**Amuc_1430, 50S ribosomal protein L31 in Akkermansia muciniphila**

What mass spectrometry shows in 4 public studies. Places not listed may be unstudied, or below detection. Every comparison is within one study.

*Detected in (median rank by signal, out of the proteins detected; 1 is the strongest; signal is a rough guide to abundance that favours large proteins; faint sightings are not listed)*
cultured cells: #130 of 1100 (2 studies, 58 to 200)
feces (Mus musculus with Bacteroides caecimuris with Akkermansia muciniphila): #1400 of 3900 (1 study)

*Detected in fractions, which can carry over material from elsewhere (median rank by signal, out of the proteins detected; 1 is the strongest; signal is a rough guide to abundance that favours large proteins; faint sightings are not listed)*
cultured cells, extracellular vesicles: #140 of 1200 (1 study)
cultured cells, EV-free supernatant: #230 of 1000 (1 study)

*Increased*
added Akkermansia muciniphila vs Bacteroides caecimuris alone, in control mice, in feces of gnotobiotic mice colonized with Bacteroides caecimuris: quantified only in wild type, +Akkermansia (n=6)
added Akkermansia muciniphila vs Bacteroides caecimuris alone, in Hsp60-deleted mice, in feces of gnotobiotic mice colonized with Bacteroides caecimuris: quantified only in Hsp60 deletion, +Akkermansia (n=6)